# IQGAP1 (IQ motif containing GTPase activating protein 1) in Equus caballus

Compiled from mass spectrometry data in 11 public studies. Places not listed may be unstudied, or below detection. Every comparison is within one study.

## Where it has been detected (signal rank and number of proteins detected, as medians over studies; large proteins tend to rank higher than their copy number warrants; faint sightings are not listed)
- synovial fluid  rank 32 of 670 (1 study)
- deep digital flexor tendon  rank 220 of 3900 (1 study)
- uterine fluid  rank 68 of 360 (1 study)
- superficial digital flexor tendon  rank 280 of 4600 (1 study)
- articular cartilage  rank 230 of 3000 (1 study)
- common digital extensor tendon  rank 270 of 3800 (1 study)
- dental pulp  rank 150 of 880 (1 study)
- endometrium  rank 280 of 2000 (1 study)
- right ventricle  rank 450 of 4600 (1 study)
- yolk sac fluid  rank 200 of 660 (1 study)
- right atrium  rank 630 of 3900 (2 studies, 360 to 900)
- left ventricle  rank 720 of 3600 (2 studies, 460 to 980)
- left atrium  rank 720 of 3100 (3 studies, 420 to 1600)

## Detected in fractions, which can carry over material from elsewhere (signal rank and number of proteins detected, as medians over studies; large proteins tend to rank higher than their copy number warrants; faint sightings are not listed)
- superficial digital flexor tendon, fascicles  rank 40 of 230 (1 study)
- synovial fluid, depleted of abundant proteins  rank 69 of 280 (1 study)
- superficial digital flexor tendon, interfascicular matrix  rank 100 of 370 (1 study)